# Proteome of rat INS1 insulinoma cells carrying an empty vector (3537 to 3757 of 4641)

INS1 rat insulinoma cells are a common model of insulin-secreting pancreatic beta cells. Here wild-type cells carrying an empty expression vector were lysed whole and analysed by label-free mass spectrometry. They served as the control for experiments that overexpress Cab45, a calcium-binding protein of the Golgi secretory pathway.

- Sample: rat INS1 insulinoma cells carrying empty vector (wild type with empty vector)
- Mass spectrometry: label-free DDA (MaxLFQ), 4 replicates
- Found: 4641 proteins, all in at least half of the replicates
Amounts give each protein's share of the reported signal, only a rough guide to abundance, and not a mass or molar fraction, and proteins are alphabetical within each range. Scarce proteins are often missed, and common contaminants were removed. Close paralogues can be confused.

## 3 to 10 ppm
- Aak1, AP2-associated protein kinase 1
- Aamp, Angio-associated, migratory cell protein
- Aars2, Alanine--tRNA ligase, mitochondrial
- Abitram, Protein Abitram
- Alg10b, Dol-P-Glc:Glc(2)Man(9)GlcNAc(2)-PP-Dol alpha-1,2-glucosyltransferase
- Anapc2, Anaphase-promoting complex subunit 2
- Ap3s1, Adaptor related protein complex 3 subunit sigma 1
- Appl1, Adaptor protein, phosphotyrosine interacting with PH domain and leucine zipper 1
- Arl2bp, ADP-ribosylation factor-like protein 2-binding protein
- Armh3, Armadillo-like helical domain containing 3
- Ascc1, Activating signal cointegrator 1 complex subunit 1
- Asmtl, Acetylserotonin O-methyltransferase-like
- Ass1, Argininosuccinate synthase
- B4galt3, Beta-1,4-galactosyltransferase 3
- Babam2, BRISC and BRCA1-A complex member 2
- Bacc1, BPTF-associated chromatin complex component 1
- Bcl10, B-cell lymphoma/leukemia 10
- Bcl7b, BAF chromatin remodeling complex subunit BCL7B
- Bend7, BEN domain containing 7
- Bmi1
- Bnip1, Vesicle transport protein SEC20
- Cadps, Calcium-dependent secretion activator 1
- Carm1, Translocase of inner mitochondrial membrane 29
- Ccdc50, Coiled-coil domain-containing protein 50
- Cdc23, Cell division cycle protein 23 homolog
- Cdc26, Anaphase-promoting complex subunit CDC26
- Cdc37l1, Hsp90 co-chaperone Cdc37-like 1
- Cdh2, Cadherin-2
- Cfap36, Cilia- and flagella-associated protein 36
- Cgnl1, Cingulin-like 1
- Chaf1b, Chromatin assembly factor 1 subunit B
- Cks1b, Cyclin-dependent kinases regulatory subunit
- Cmc1, C-x(9)-C motif containing 1
- Cog4, Conserved oligomeric Golgi complex subunit 4
- Cox7a2l, Cytochrome c oxidase subunit 7A2-like, mitochondrial
- Cpped1, Serine/threonine-protein phosphatase CPPED1
- Crat, Carnitine O-acetyltransferase
- Cyfip2, Cytoplasmic FMR1-interacting protein
- Cyp4f1, Cytochrome P450 4F1
- Dach1, Dachshund family transcription factor 1
- Dennd10, DENN domain containing 10
- Dhx38, RNA helicase
- Dnajb12, DnaJ (Hsp40) homolog, subfamily B, member 12
- Dph1, 2-(3-amino-3-carboxypropyl)histidine synthase subunit 1
- Dph2, 2-(3-amino-3-carboxypropyl)histidine synthase subunit 2
- Dsn1
- Dtx3l, E3 ubiquitin-protein ligase
- Ears2, Nondiscriminating glutamyl-tRNA synthetase EARS2, mitochondrial
- Ehmt2, [histone H3]-lysine(9) N-methyltransferase
- Ei24, Etoposide-induced protein 2.4 homolog
- Elovl1, Elongation of very long chain fatty acids protein
- Elp5, Elongator complex protein 5
- Erlec1, Endoplasmic reticulum lectin
- Ero1b, Endoplasmic reticulum oxidoreductase 1 beta
- Ethe1
- Exosc5, Exosome component 5
- Exosc8, Exosome complex component RRP43
- F6T1W7
- Fadd, FAS-associated death domain protein
- Fahd2a, Oxaloacetate tautomerase Fahd2a, mitochondrial
- Fam193b, Family with sequence similarity 193, member B
- Fam20b, FAM20B, glycosaminoglycan xylosylkinase
- Fam83h, Family with sequence similarity 83, member H
- Fbxo3, F-box only protein 3
- Fbxo30, F-box only protein 30
- Fdft1, Squalene synthase
- Fdx1, Adrenodoxin, mitochondrial
- Fmnl3, Formin-like 3
- Fntb, Protein farnesyltransferase subunit beta
- Foxa2, Hepatocyte nuclear factor 3-beta
- Ghdc, GH3 domain containing
- Glmp, Glycosylated lysosomal membrane protein
- Grpel2, GrpE protein homolog
- Gsk3b, Glycogen synthase kinase-3 beta
- Hacl1, 2-hydroxyacyl-CoA lyase 1
- Herc2, HECT-type E3 ubiquitin transferase
- Hif1an, Hypoxia inducible factor 1 subunit alpha inhibitor
- Hmgn3
- Hmmr, Hyaluronan-mediated motility receptor
- Ift25, Intraflagellar transport 25
- Igf2, Insulin-like growth factor 2
- Imp3, U3 small nucleolar ribonucleoprotein protein IMP3
- Ino80, Chromatin-remodeling ATPase INO80
- Insm2
- Ints14, Integrator complex subunit 14
- Itsn2, Intersectin 2
- Kank2, KN motif and ankyrin repeat domain-containing protein 2
- Kcmf1, E3 ubiquitin-protein ligase KCMF1
- Kdm3b, Lysine-specific demethylase
- Lgalsl, Galectin
- Lnpk, Endoplasmic reticulum junction formation protein lunapark
- Lpcat3, Lysophospholipid acyltransferase 5
- Lrwd1, Leucine-rich repeat and WD repeat-containing protein 1
- Lsm1, U6 snRNA-associated Sm-like protein LSm1
- M0R6W5
- Map2k6, mitogen-activated protein kinase kinase
- Map3k7, Mitogen-activated protein kinase kinase kinase 7
- Mbd1, Methyl-CpG-binding domain protein 1
- Mcee, Methylmalonyl CoA epimerase
- Mdn1
- Mfsd1, Lysosomal dipeptide transporter MFSD1
- Mgst1, Microsomal glutathione S-transferase 1
- Mis12, Protein MIS12 homolog
- Mitd1, MIT domain-containing protein 1
- Mob2, MOB kinase activator 2
- Morc2, MORC family CW-type zinc finger 2
- Mrpl2, Large ribosomal subunit protein uL2m
- Mrpl42, Large ribosomal subunit protein mL42
- Mrps21, Mitochondrial ribosomal protein S21
- Mrps6, Small ribosomal subunit protein bS6m
- Mt-nd2, NADH-ubiquinone oxidoreductase chain 2
- Muc4, Mucin-4
- Myo9b, Unconventional myosin-IXb
- Nacc1, Nucleus accumbens-associated protein 1
- Naglu, Alpha-N-acetylglucosaminidase
- Ncbp3, Nuclear cap-binding protein subunit 3
- Nck2, Cytoplasmic protein
- Ndufaf5, Arginine-hydroxylase NDUFAF5, mitochondrial
- Nectin3, Nectin cell adhesion molecule 3
- Neu1, Sialidase-1
- Ngdn, Neuroguidin
- Nradd, Death domain-containing membrane protein NRADD
- Nudt3, Diphosphoinositol polyphosphate phosphohydrolase 1
- Otub2, ubiquitinyl hydrolase 1
- Parp10, Poly [ADP-ribose] polymerase
- Parva, Alpha-parvin
- Patl1, Protein PAT1 homolog 1
- Pde3b, cGMP-inhibited 3',5'-cyclic phosphodiesterase 3B
- Pgs1, CDP-diacylglycerol--glycerol-3-phosphate 3-phosphatidyltransferase
- Phf2, GRC5
- Phip, Pleckstrin homology domain interacting protein
- Pkn3, Protein kinase N3
- Pla2g6, 85/88 kDa calcium-independent phospholipase A2
- Plekha1, Pleckstrin homology domain containing A1
- Poglut1, Protein O-glucosyltransferase 1
- Polr1e, RNA polymerase I subunit E
- Polr1g, DNA-directed RNA polymerase I subunit RPA34
- Polr2h, DNA-directed RNA polymerases I, II, and III subunit RPABC3
- Pomp, Proteasome maturation protein
- Psmb10, Proteasome subunit beta type-10
- Pus1, Pseudouridylate synthase 1 homolog
- Pus10, tRNA pseudouridine(55) synthase
- Qtrtd1, Queuine tRNA-ribosyltransferase subunit QTRTD1
- Rab12, Ras-related protein Rab-12
- Rab22a, RAB22A, member RAS oncogene family
- Rab27a, Ras-related protein Rab-27A
- Rab4b, Ras-related protein Rab-4B
- Rad23a, UV excision repair protein RAD23
- Rbm34, RNA-binding protein 34
- Rcl1, RNA 3'-terminal phosphate cyclase-like protein
- Rlc-a, Myosin regulatory light chain RLC-A
- Rp2, Protein XRP2
- Rps6kb1, Ribosomal protein S6 kinase beta-1
- Rufy3, Protein RUFY3
- Rybp, RING1 and YY1 binding protein
- Samd4b, Sterile alpha motif domain containing 4B
- Sapcd2, Suppressor APC domain containing 2
- Sbf1, SET binding factor 1
- Scamp2, Secretory carrier-associated membrane protein
- Sec23a, Protein transport protein SEC23
- Sesn2, Sestrin 2
- Slc16a10, Monocarboxylate transporter 10
- Slc29a4, Solute carrier family 29 member 4
- Slc35b2
- Slc4a2, Anion exchange protein 2
- Slc8a2, Sodium/calcium exchanger 2
- Smug1, Single-strand selective monofunctional uracil-DNA glycosylase
- Snap23, Synaptosomal-associated protein 23
- Sowahc
- Sra1, Steroid receptor RNA activator 1
- Stag1, Cohesin subunit SA
- Stat6, Signal transducer and activator of transcription
- Strbp, Spermatid perinuclear RNA-binding protein
- Strip1, Striatin-interacting protein 1
- Supv3l1, ATP-dependent RNA helicase SUPV3L1, mitochondrial
- Suz12, SUZ12 polycomb repressive complex 2 subunit
- Syngr1, Synaptogyrin-1
- Taf6, Transcription initiation factor TFIID subunit 6
- Tbc1d22a, TBC1 domain family, member 22a
- Tbk1, Serine/threonine-protein kinase TBK1
- Tdp2, Tyrosyl-DNA phosphodiesterase 2
- Tdrd7, Tudor domain-containing protein 7
- Them6, Protein THEM6
- Timm17b, Translocase of inner mitochondrial membrane 17b
- Timm22, Mitochondrial import inner membrane translocase subunit Tim22
- Timm23, Mitochondrial import inner membrane translocase subunit Tim23
- Tkfc, Triokinase/FMN cyclase
- Tle5, TLE family member 5
- Tmem126a, Transmembrane protein 126A
- Tmem14c, Transmembrane protein 14C
- Tmod2, Tropomodulin-2
- Tnik, non-specific serine/threonine protein kinase
- Tom1l1, TOM1-like protein 1
- Trappc9, Trafficking protein particle complex subunit 9
- Trir, Telomerase RNA component interacting RNase
- Trmt11, tRNA (guanine(10)-N(2))-methyltransferase TRMT11
- Tsc22d4, TSC22 domain family protein 4
- Txnip, Thioredoxin-interacting protein
- Txnl4a, Thioredoxin-like protein
- Uap1, UDP-N-acetylglucosamine pyrophosphorylase 1
- Ube2g2, Ubiquitin-conjugating enzyme E2G 2
- Ube2v2, Ubiquitin-conjugating enzyme E2 variant 2
- Ubl3, Ubiquitin-like protein 3
- Uck1, Uridine-cytidine kinase
- Uhrf2, E3 ubiquitin-protein ligase UHRF
- Unk, Unk zinc finger
- Urm1, Ubiquitin-related modifier 1
- Usp19, Ubiquitin carboxyl-terminal hydrolase 19
- Utp4, U3 small nucleolar RNA-associated protein 4 homolog
- Utp6, UTP6 small subunit processome component
- Virma, Vir like m6A methyltransferase associated
- Vkorc1l1, Vitamin K epoxide reductase complex subunit 1-like protein 1
- Vps18, Vacuolar protein sorting-associated protein 18 homolog
- Vps33b, Vacuolar protein sorting-associated protein 33B
- Vps36, Vacuolar protein-sorting-associated protein 36
- Wdr37, WD repeat-containing protein 37
- Xpo4, Exportin-4
- Xpo7, Exportin 7
- Xrcc4
- Yipf4, Protein YIPF4
- Zc3h13, Zinc finger CCCH type containing 13